## Lipids of mouse gastric antrum tissue, positive-mode LC-MS

Whole tissue from the gastric antrum, the distal part of the mouse stomach, was dissected, rinsed in saline and flash-frozen for untargeted lipidomics. The antrum is lined by mucus-secreting glands and holds the gastrin-producing G cells, but it has few acid-secreting parietal cells. Positive-mode electrospray detects choline-containing lipids such as phosphatidylcholines and sphingomyelins especially well.

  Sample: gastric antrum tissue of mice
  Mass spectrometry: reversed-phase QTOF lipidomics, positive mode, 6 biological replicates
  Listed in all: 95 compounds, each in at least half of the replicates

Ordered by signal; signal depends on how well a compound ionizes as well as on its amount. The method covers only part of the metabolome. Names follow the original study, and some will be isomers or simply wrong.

1. PC P-34:2 or PC O-34:3
2. PC 36:3
3. SM 34:1;O2
4. PC 36:2
5. PC P-36:4 or PC O-36:5
6. PC 32:0
7. PC P-34:1 or PC O-34:2
8. PC 38:6
9. PC 32:1
10. PE P-36:4 or PE O-36:5
11. SM 42:2;O2
12. PC 36:4
13. PC 38:5
14. SM 36:1;O2
15. PC P-36:3 or PC O-36:4
16. SM 38:1;O2
17. PC 40:6
18. PC 34:2
19. PC 30:0
20. SM 42:3;O2
21. LPC 16:0
22. PC 40:7
23. PE O-38:5
24. LPC 18:0
25. SM 36:2;O2
26. PC 40:5
27. PC O-32:1
28. PC O-32:0
29. PC 34:3
30. PC O-38:5
31. PE 38:6
32. SM 40:2;O2
33. PC 36:5
34. SM 34:2;O2
35. CAR 16:0
36. SM 34:0
37. PC 37:4
38. CAR 18:0
39. PC 33:1
40. SM 38:2;O2
41. PC 32:2
42. PC 40:8
43. PC 35:2
44. PC 33:2
45. PC 31:0
46. CAR 18:1
47. Cholesterol
48. TG 60:2
49. CAR 18:2
50. TG 52:5
51. SM 39:1;O2
52. TG 46:0
53. TG 54:6
54. LPC O-16:0
55. TG 52:6
56. TG 56:1
57. TG 58:1
58. PC 34:4
59. PC 35:3
60. LPC 18:2
61. PC O-40:6 or PC P-40:5
62. PC 42:6
63. PC 35:4
64. LPC 20:0
65. TG 56:4
66. SM 36:0;O2
67. PC O-40:7
68. TG 56:8
69. TG 56:7
70. SM 33:1;O2
71. TG 56:6
72. PC 38:7
73. SM 41:2;O2
74. PC 37:2
75. PC 37:3
76. PC 42:5
77. PC 30:1
78. SM 32:1;O2
79. Cer 42:2;O2
80. PC 36:6
81. TG 46:3
82. PC 28:0
83. PC 37:6
84. LPC 20:4
85. LPC 16:1
86. LPC 15:0
87. SM 32:2;O2
88. LPC 22:6
89. LPC 14:0
90. LPC P-18:0 or LPC O-18:1
91. LPC 20:3
92. LPC 18:3
93. LacCer 18:1;O2/16:0
94. LPC 22:4
95. LPC 17:1

Phosphatidylcholines lead the list, and ether-linked species such as PC P-34:2 or O-34:3 sit at the very top. Sphingomyelin SM 34:1;O2 is the main sphingolipid. Long-chain acylcarnitines (CAR 16:0, 18:0, 18:1) are detected at lower levels.